**G3N738 (Peptidyl-prolyl cis-trans isomerase), Gasterosteus aculeatus**

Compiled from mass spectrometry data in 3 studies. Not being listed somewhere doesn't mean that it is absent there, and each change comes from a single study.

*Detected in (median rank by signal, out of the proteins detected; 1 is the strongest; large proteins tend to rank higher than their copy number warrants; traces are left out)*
- body cavity fluid — rank 50 of 150 (1 study)
- body cavity fluid (Gasterosteus aculeatus with Schistocephalus solidus) — rank 64 of 180 (1 study)
- liver — rank 140 of 710 (1 study)
- gill — rank 220 of 1200 (1 study)